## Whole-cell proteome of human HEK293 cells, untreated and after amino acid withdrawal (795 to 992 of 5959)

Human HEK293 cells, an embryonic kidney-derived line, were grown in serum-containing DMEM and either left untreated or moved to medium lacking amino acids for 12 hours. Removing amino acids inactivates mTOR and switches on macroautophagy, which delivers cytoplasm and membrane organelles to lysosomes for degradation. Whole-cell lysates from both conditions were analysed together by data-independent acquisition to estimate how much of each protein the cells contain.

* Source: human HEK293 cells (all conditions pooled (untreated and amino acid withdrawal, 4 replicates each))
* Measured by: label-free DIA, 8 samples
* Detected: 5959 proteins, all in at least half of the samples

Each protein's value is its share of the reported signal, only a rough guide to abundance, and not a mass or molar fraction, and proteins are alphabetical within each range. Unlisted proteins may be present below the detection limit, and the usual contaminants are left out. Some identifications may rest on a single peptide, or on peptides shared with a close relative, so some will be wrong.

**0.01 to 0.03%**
{"Gene": "ABCF1", "Accession": "Q8NE71", "Description": "ATP-binding cassette sub-family F member 1"}
{"Gene": "ABCF2", "Accession": "Q9UG63", "Description": "ATP-binding cassette sub-family F member 2"}
{"Gene": "ACADM", "Accession": "P11310", "Description": "Medium-chain specific acyl-CoA dehydrogenase, mitochondrial"}
{"Gene": "ACTN1", "Accession": "P12814", "Description": "Alpha-actinin-1"}
{"Gene": "ACTR1A", "Accession": "P61163", "Description": "Alpha-centractin"}
{"Gene": "ADRM1", "Accession": "Q16186", "Description": "Proteasomal ubiquitin receptor ADRM1"}
{"Gene": "AGL", "Accession": "P35573", "Description": "Glycogen debranching enzyme"}
{"Gene": "AIP", "Accession": "O00170", "Description": "AH receptor-interacting protein"}
{"Gene": "AK6", "Accession": "Q9Y3D8", "Description": "Adenylate kinase isoenzyme 6"}
{"Gene": "AKAP12", "Accession": "Q02952", "Description": "A-kinase anchor protein 12"}
{"Gene": "ALDH18A1", "Accession": "P54886", "Description": "Delta-1-pyrroline-5-carboxylate synthase"}
{"Gene": "ALDH9A1", "Accession": "P49189", "Description": "4-trimethylaminobutyraldehyde dehydrogenase"}
{"Gene": "ANP32E", "Accession": "Q9BTT0", "Description": "Acidic leucine-rich nuclear phosphoprotein 32 family member E"}
{"Gene": "ANXA1", "Accession": "P04083", "Description": "Annexin A1"}
{"Gene": "ANXA11", "Accession": "P50995", "Description": "Annexin A11"}
{"Gene": "AP2S1", "Accession": "P53680", "Description": "AP-2 complex subunit sigma"}
{"Gene": "ARPC1A", "Accession": "Q92747", "Description": "Actin-related protein 2/3 complex subunit 1A"}
{"Gene": "ARPC2", "Accession": "O15144", "Description": "Actin-related protein 2/3 complex subunit 2"}
{"Gene": "ATP1B3", "Accession": "P54709", "Description": "Sodium/potassium-transporting ATPase subunit beta-3"}
{"Gene": "ATP5F1C", "Accession": "P36542", "Description": "ATP synthase F(1) complex subunit gamma, mitochondrial"}
{"Gene": "ATP5ME", "Accession": "P56385", "Description": "ATP synthase F(0) complex subunit e, mitochondrial"}
{"Gene": "ATP5PB", "Accession": "P24539", "Description": "ATP synthase peripheral stalk subunit b, mitochondrial"}
{"Gene": "ATP5PO", "Accession": "P48047", "Description": "ATP synthase peripheral stalk subunit OSCP, mitochondrial"}
{"Gene": "ATP6V1B2", "Accession": "P21281", "Description": "V-type proton ATPase subunit B, brain isoform"}
{"Gene": "BACC1", "Accession": "Q8IXM2", "Description": "BPTF-associated chromatin complex component 1"}
{"Gene": "BANF1", "Accession": "O75531", "Description": "Barrier-to-autointegration factor"}
{"Gene": "BAX", "Accession": "Q07812", "Description": "Apoptosis regulator BAX"}
{"Gene": "BTF3", "Accession": "P20290", "Description": "Transcription factor BTF3"}
{"Gene": "BZW2", "Accession": "Q9Y6E2", "Description": "eIF5-mimic protein 1"}
{"Gene": "CARHSP1", "Accession": "Q9Y2V2", "Description": "Calcium-regulated heat-stable protein 1"}
{"Gene": "CCAR1", "Accession": "Q8IX12", "Description": "Cell division cycle and apoptosis regulator protein 1"}
{"Gene": "CCAR2", "Accession": "Q8N163", "Description": "Cell cycle and apoptosis regulator protein 2"}
{"Gene": "CCDC124", "Accession": "Q96CT7", "Description": "Coiled-coil domain-containing protein 124"}
{"Gene": "CDC5L", "Accession": "Q99459", "Description": "Cell division cycle 5-like protein"}
{"Gene": "CDK2", "Accession": "P24941", "Description": "Cyclin-dependent kinase 2"}
{"Gene": "CDKN2A", "Accession": "P42771", "Description": "Cyclin-dependent kinase inhibitor 2A"}
{"Gene": "CHCHD2", "Accession": "Q9Y6H1", "Description": "Coiled-coil-helix-coiled-coil-helix domain-containing protein 2"}
{"Gene": "CIRBP", "Accession": "Q14011", "Description": "Cold-inducible RNA-binding protein"}
{"Gene": "CLINT1", "Accession": "Q14677", "Description": "Clathrin interactor 1"}
{"Gene": "CLNS1A", "Accession": "P54105", "Description": "Methylosome subunit pICln"}
{"Gene": "CLUH", "Accession": "A0A494C0R8", "Description": "Clustered mitochondria protein homolog"}
{"Gene": "CNN3", "Accession": "Q15417", "Description": "Calponin-3"}
{"Gene": "CNPY2", "Accession": "Q9Y2B0", "Description": "Protein canopy homolog 2"}
{"Gene": "COPZ1", "Accession": "P61923", "Description": "Coatomer subunit zeta-1"}
{"Gene": "CORO1C", "Accession": "Q9ULV4", "Description": "Coronin-1C"}
{"Gene": "COX5A", "Accession": "P20674", "Description": "Cytochrome c oxidase subunit 5A, mitochondrial"}
{"Gene": "COX6B1", "Accession": "P14854", "Description": "Cytochrome c oxidase subunit 6B1"}
{"Gene": "CSK", "Accession": "P41240", "Description": "Tyrosine-protein kinase CSK"}
{"Gene": "CTSD", "Accession": "P07339", "Description": "Cathepsin D"}
{"Gene": "CWC27", "Accession": "Q6UX04", "Description": "Spliceosome-associated protein CWC27 homolog"}
{"Gene": "DCUN1D5", "Accession": "Q9BTE7", "Description": "DCN1-like protein 5"}
{"Gene": "DDX18", "Accession": "Q9NVP1", "Description": "ATP-dependent RNA helicase DDX18"}
{"Gene": "DDX42", "Accession": "Q86XP3", "Description": "ATP-dependent RNA helicase DDX42"}
{"Gene": "DENR", "Accession": "O43583", "Description": "Density-regulated protein"}
{"Gene": "DLAT", "Accession": "P10515", "Description": "Dihydrolipoyllysine-residue acetyltransferase component of pyruvate dehydrogenase complex, mitochondrial"}
{"Gene": "DNM2", "Accession": "P50570", "Description": "Dynamin-2"}
{"Gene": "DRG1", "Accession": "Q9Y295", "Description": "Developmentally-regulated GTP-binding protein 1"}
{"Gene": "DYNC1LI1", "Accession": "Q9Y6G9", "Description": "Cytoplasmic dynein 1 light intermediate chain 1"}
{"Gene": "ECPAS", "Accession": "Q5VYK3", "Description": "Proteasome adapter and scaffold protein ECM29"}
{"Gene": "EEF1E1", "Accession": "O43324", "Description": "Eukaryotic translation elongation factor 1 epsilon-1"}
{"Gene": "EIF3K", "Accession": "Q9UBQ5", "Description": "Eukaryotic translation initiation factor 3 subunit K"}
{"Gene": "EIF4E", "Accession": "P06730", "Description": "Eukaryotic translation initiation factor 4E"}
{"Gene": "EIF5", "Accession": "P55010", "Description": "Eukaryotic translation initiation factor 5"}
{"Gene": "ELAC2", "Accession": "Q9BQ52", "Description": "Zinc phosphodiesterase ELAC protein 2"}
{"Gene": "EMG1", "Accession": "Q92979", "Description": "Ribosomal RNA small subunit methyltransferase NEP1"}
{"Gene": "ENO3", "Accession": "P13929", "Description": "Beta-enolase"}
{"Gene": "ERO1A", "Accession": "Q96HE7", "Description": "ERO1-like protein alpha"}
{"Gene": "ETFB", "Accession": "P38117", "Description": "Electron transfer flavoprotein subunit beta"}
{"Gene": "FAM136A", "Accession": "Q96C01", "Description": "Protein FAM136A"}
{"Gene": "FAM98B", "Accession": "Q52LJ0", "Description": "Protein FAM98B"}
{"Gene": "FARSB", "Accession": "Q9NSD9", "Description": "Phenylalanine--tRNA ligase beta subunit"}
{"Gene": "FKBP10", "Accession": "Q96AY3", "Description": "Peptidyl-prolyl cis-trans isomerase FKBP10"}
{"Gene": "FKBP2", "Accession": "P26885", "Description": "Peptidyl-prolyl cis-trans isomerase FKBP2"}
{"Gene": "GAR1", "Accession": "Q9NY12", "Description": "H/ACA ribonucleoprotein complex subunit 1"}
{"Gene": "GCLM", "Accession": "P48507", "Description": "Glutamate--cysteine ligase regulatory subunit"}
{"Gene": "GET3", "Accession": "O43681", "Description": "ATPase GET3"}
{"Gene": "GNA13", "Accession": "Q14344", "Description": "Guanine nucleotide-binding protein subunit alpha-13"}
{"Gene": "GNL3L", "Accession": "Q9NVN8", "Description": "Guanine nucleotide-binding protein-like 3-like protein"}
{"Gene": "GOT1", "Accession": "P17174", "Description": "Aspartate aminotransferase, cytoplasmic"}
{"Gene": "GRWD1", "Accession": "Q9BQ67", "Description": "Glutamate-rich WD repeat-containing protein 1"}
{"Gene": "H1-10", "Accession": "Q92522", "Description": "Histone H1.10"}
{"Gene": "HADHB", "Accession": "P55084", "Description": "Trifunctional enzyme subunit beta, mitochondrial"}
{"Gene": "HDGFL2", "Accession": "Q7Z4V5", "Description": "Hepatoma-derived growth factor-related protein 2"}
{"Gene": "HDLBP", "Accession": "Q00341", "Description": "Vigilin"}
{"Gene": "HEATR1", "Accession": "Q9H583", "Description": "HEAT repeat-containing protein 1"}
{"Gene": "HK1", "Accession": "P19367", "Description": "Hexokinase-1"}
{"Gene": "HMGCS1", "Accession": "Q01581", "Description": "Hydroxymethylglutaryl-CoA synthase, cytoplasmic"}
{"Gene": "HNRNPUL1", "Accession": "Q9BUJ2", "Description": "Heterogeneous nuclear ribonucleoprotein U-like protein 1"}
{"Gene": "HNRNPUL2", "Accession": "Q1KMD3", "Description": "Heterogeneous nuclear ribonucleoprotein U-like protein 2"}
{"Gene": "HSP90AB2P", "Accession": "Q58FF8", "Description": "Putative heat shock protein HSP 90-beta 2"}
{"Gene": "IMMT", "Accession": "Q16891", "Description": "MICOS complex subunit MIC60"}
{"Gene": "ISYNA1", "Accession": "Q9NPH2", "Description": "Inositol-3-phosphate synthase 1"}
{"Gene": "KLC1", "Accession": "Q07866", "Description": "Kinesin light chain 1"}
{"Gene": "LAP3", "Accession": "P28838", "Description": "Cytosol aminopeptidase"}
{"Gene": "LRBA", "Accession": "P50851", "Description": "Lipopolysaccharide-responsive and beige-like anchor protein"}
{"Gene": "LRRC47", "Accession": "Q8N1G4", "Description": "Leucine-rich repeat-containing protein 47"}
{"Gene": "LSM3", "Accession": "P62310", "Description": "U6 snRNA-associated Sm-like protein LSm3"}
{"Gene": "LUC7L3", "Accession": "O95232", "Description": "Luc7-like protein 3"}
{"Gene": "LYPLA1", "Accession": "O75608", "Description": "Acyl-protein thioesterase 1"}
{"Gene": "MBD3", "Accession": "O95983", "Description": "Methyl-CpG-binding domain protein 3"}
{"Gene": "MBNL1", "Accession": "Q9NR56", "Description": "Muscleblind-like protein 1"}
{"Gene": "MRPL15", "Accession": "Q9P015", "Description": "Large ribosomal subunit protein uL15m"}
{"Gene": "MSH2", "Accession": "P43246", "Description": "DNA mismatch repair protein Msh2"}
{"Gene": "MSN", "Accession": "P26038", "Description": "Moesin"}
{"Gene": "MTA2", "Accession": "O94776", "Description": "Metastasis-associated protein MTA2"}
{"Gene": "MTREX", "Accession": "P42285", "Description": "Exosome RNA helicase MTR4"}
{"Gene": "MYG1", "Accession": "Q9HB07", "Description": "MYG1 exonuclease"}
{"Gene": "MYH10", "Accession": "P35580", "Description": "Myosin-10"}
{"Gene": "NAA50", "Accession": "Q9GZZ1", "Description": "N-alpha-acetyltransferase 50"}
{"Gene": "NANS", "Accession": "Q9NR45", "Description": "N-acetylneuraminate-9-phosphate synthase"}
{"Gene": "NCBP1", "Accession": "Q09161", "Description": "Nuclear cap-binding protein subunit 1"}
{"Gene": "NCOA5", "Accession": "Q9HCD5", "Description": "Nuclear receptor coactivator 5"}
{"Gene": "NHP2", "Accession": "Q9NX24", "Description": "H/ACA ribonucleoprotein complex subunit 2"}
{"Gene": "NMD3", "Accession": "Q96D46", "Description": "60S ribosomal export protein NMD3"}
{"Gene": "NMT1", "Accession": "P30419", "Description": "Glycylpeptide N-tetradecanoyltransferase 1"}
{"Gene": "NOP16", "Accession": "Q9Y3C1", "Description": "Nucleolar protein 16"}
{"Gene": "NOP2", "Accession": "P46087", "Description": "28S rRNA (cytosine(4447)-C(5))-methyltransferase"}
{"Gene": "NPEPPS", "Accession": "P55786", "Description": "Puromycin-sensitive aminopeptidase"}
{"Gene": "NUP155", "Accession": "O75694", "Description": "Nuclear pore complex protein Nup155"}
{"Gene": "NUP50", "Accession": "Q9UKX7", "Description": "Nuclear pore complex protein Nup50"}
{"Gene": "OLA1", "Accession": "Q9NTK5", "Description": "Obg-like ATPase 1"}
{"Gene": "OR1M1", "Accession": "Q8NGA1", "Description": "Olfactory receptor 1M1"}
{"Gene": "P4HA1", "Accession": "P13674", "Description": "Prolyl 4-hydroxylase subunit alpha-1"}
{"Gene": "PBDC1", "Accession": "Q9BVG4", "Description": "Protein PBDC1"}
{"Gene": "PDAP1", "Accession": "Q13442", "Description": "28 kDa heat- and acid-stable phosphoprotein"}
{"Gene": "PDCD4", "Accession": "Q53EL6", "Description": "Programmed cell death protein 4"}
{"Gene": "PDHA1", "Accession": "P08559", "Description": "Pyruvate dehydrogenase E1 component subunit alpha, somatic form, mitochondrial"}
{"Gene": "PDHB", "Accession": "P11177", "Description": "Pyruvate dehydrogenase E1 component subunit beta, mitochondrial"}
{"Gene": "PDXK", "Accession": "O00764", "Description": "Pyridoxal kinase"}
{"Gene": "PFKP", "Accession": "Q01813", "Description": "ATP-dependent 6-phosphofructokinase, platelet type"}
{"Gene": "POLR1C", "Accession": "O15160", "Description": "DNA-directed RNA polymerases I and III subunit RPAC1"}
{"Gene": "PPP1CC", "Accession": "P36873", "Description": "Serine/threonine-protein phosphatase PP1-gamma catalytic subunit"}
{"Gene": "PPP5C", "Accession": "P53041", "Description": "Serine/threonine-protein phosphatase 5"}
{"Gene": "PRKAR2A", "Accession": "P13861", "Description": "cAMP-dependent protein kinase type II-alpha regulatory subunit"}
{"Gene": "PRPF40A", "Accession": "O75400", "Description": "Pre-mRNA-processing factor 40 homolog A"}
{"Gene": "PRPF6", "Accession": "O94906", "Description": "Pre-mRNA-processing factor 6"}
{"Gene": "PSIP1", "Accession": "O75475", "Description": "PC4 and SFRS1-interacting protein"}
{"Gene": "PSMD11", "Accession": "O00231", "Description": "26S proteasome non-ATPase regulatory subunit 11"}
{"Gene": "PSMD9", "Accession": "O00233", "Description": "26S proteasome non-ATPase regulatory subunit 9"}
{"Gene": "PSPC1", "Accession": "Q8WXF1", "Description": "Paraspeckle component 1"}
{"Gene": "PYGL", "Accession": "P06737", "Description": "Glycogen phosphorylase, liver form"}
{"Gene": "RAB1A", "Accession": "P62820", "Description": "Ras-related protein Rab-1A"}
{"Gene": "RAB5C", "Accession": "P51148", "Description": "Ras-related protein Rab-5C"}
{"Gene": "RABL6", "Accession": "Q3YEC7", "Description": "Rab-like protein 6"}
{"Gene": "RAD21", "Accession": "O60216", "Description": "Double-strand-break repair protein rad21 homolog"}
{"Gene": "RALY", "Accession": "Q9UKM9", "Description": "RNA-binding protein Raly"}
{"Gene": "RALYL", "Accession": "Q86SE5", "Description": "RNA-binding Raly-like protein"}
{"Gene": "RANBP2", "Accession": "P49792", "Description": "E3 SUMO-protein ligase RanBP2"}
{"Gene": "RAVER1", "Accession": "Q8IY67", "Description": "Ribonucleoprotein PTB-binding 1"}
{"Gene": "RBM17", "Accession": "Q96I25", "Description": "Splicing factor 45"}
{"Gene": "RNPEP", "Accession": "Q9H4A4", "Description": "Aminopeptidase B"}
{"Gene": "RPN1", "Accession": "P04843", "Description": "Dolichyl-diphosphooligosaccharide--protein glycosyltransferase subunit 1"}
{"Gene": "RPS15", "Accession": "P62841", "Description": "Small ribosomal subunit protein uS19"}
{"Gene": "RRM1", "Accession": "P23921", "Description": "Ribonucleoside-diphosphate reductase large subunit"}
{"Gene": "RRM2", "Accession": "P31350", "Description": "Ribonucleoside-diphosphate reductase subunit M2"}
{"Gene": "RRP1", "Accession": "P56182", "Description": "Ribosomal RNA processing protein 1 homolog A"}
{"Gene": "RRP1B", "Accession": "Q14684", "Description": "Ribosomal RNA processing protein 1 homolog B"}
{"Gene": "S100A10", "Accession": "P60903", "Description": "Protein S100-A10"}
{"Gene": "S100A13", "Accession": "Q99584", "Description": "Protein S100-A13"}
{"Gene": "SACS", "Accession": "Q9NZJ4", "Description": "Sacsin"}
{"Gene": "SEC23A", "Accession": "Q15436", "Description": "Protein transport protein Sec23A"}
{"Gene": "SF3B4", "Accession": "Q15427", "Description": "Splicing factor 3B subunit 4"}
{"Gene": "SFXN1", "Accession": "Q9H9B4", "Description": "Sideroflexin-1"}
{"Gene": "SLC25A6", "Accession": "P12236", "Description": "ADP/ATP translocase 3"}
{"Gene": "SLC3A2", "Accession": "P08195", "Description": "Amino acid transporter heavy chain SLC3A2"}
{"Gene": "SMC3", "Accession": "Q9UQE7", "Description": "Structural maintenance of chromosomes protein 3"}
{"Gene": "SMC4", "Accession": "Q9NTJ3", "Description": "Structural maintenance of chromosomes protein 4"}
{"Gene": "SMS", "Accession": "P52788", "Description": "Spermine synthase"}
{"Gene": "SNRPGP15/SNRPG", "Accession": "A8MWD9", "Description": "Putative small nuclear ribonucleoprotein G-like protein 15"}
{"Gene": "SNX2", "Accession": "O60749", "Description": "Sorting nexin-2"}
{"Gene": "SRP54", "Accession": "P61011", "Description": "Signal recognition particle subunit SRP54"}
{"Gene": "SRP68", "Accession": "Q9UHB9", "Description": "Signal recognition particle subunit SRP68"}
{"Gene": "SRP9", "Accession": "P49458", "Description": "Signal recognition particle 9 kDa protein"}
{"Gene": "SRSF5", "Accession": "Q13243", "Description": "Serine/arginine-rich splicing factor 5"}
{"Gene": "STOML2", "Accession": "Q9UJZ1", "Description": "Stomatin-like protein 2, mitochondrial"}
{"Gene": "SYAP1", "Accession": "Q96A49", "Description": "Synapse-associated protein 1"}
{"Gene": "TFRC", "Accession": "P02786", "Description": "Transferrin receptor protein 1"}
{"Gene": "THOC3", "Accession": "Q96J01", "Description": "THO complex subunit 3"}
{"Gene": "TIMM13", "Accession": "Q9Y5L4", "Description": "Mitochondrial import inner membrane translocase subunit Tim13"}
{"Gene": "TOP2A", "Accession": "P11388", "Description": "DNA topoisomerase 2-alpha"}
{"Gene": "TPR", "Accession": "P12270", "Description": "Nucleoprotein TPR"}
{"Gene": "TRIR", "Accession": "Q9BQ61", "Description": "Telomerase RNA component interacting RNase"}
{"Gene": "TSR2", "Accession": "Q969E8", "Description": "Pre-rRNA-processing protein TSR2 homolog"}
{"Gene": "TTLL12", "Accession": "Q14166", "Description": "Tubulin--tyrosine ligase-like protein 12"}
{"Gene": "TXLNA", "Accession": "P40222", "Description": "Alpha-taxilin"}
{"Gene": "TXNRD1", "Accession": "Q16881", "Description": "Thioredoxin reductase 1, cytoplasmic"}
{"Gene": "UAP1", "Accession": "Q16222", "Description": "UDP-N-acetylhexosamine pyrophosphorylase"}
{"Gene": "UCHL5", "Accession": "Q9Y5K5", "Description": "Ubiquitin carboxyl-terminal hydrolase isozyme L5"}
{"Gene": "UROD", "Accession": "P06132", "Description": "Uroporphyrinogen decarboxylase"}
{"Gene": "USP5", "Accession": "P45974", "Description": "Ubiquitin carboxyl-terminal hydrolase 5"}
{"Gene": "UTP18", "Accession": "Q9Y5J1", "Description": "U3 small nucleolar RNA-associated protein 18 homolog"}
{"Gene": "VAPA", "Accession": "Q9P0L0", "Description": "Vesicle-associated membrane protein-associated protein A"}
{"Gene": "VPS26A", "Accession": "O75436", "Description": "Vacuolar protein sorting-associated protein 26A"}
{"Gene": "WARS1", "Accession": "P23381", "Description": "Tryptophan--tRNA ligase, cytoplasmic"}
{"Gene": "WDR18", "Accession": "Q9BV38", "Description": "WD repeat-containing protein 18"}
{"Gene": "WDR43", "Accession": "Q15061", "Description": "WD repeat-containing protein 43"}
{"Gene": "ZFR", "Accession": "Q96KR1", "Description": "Zinc finger RNA-binding protein"}
{"Gene": "ZNF598", "Accession": "Q86UK7", "Description": "E3 ubiquitin-protein ligase ZNF598"}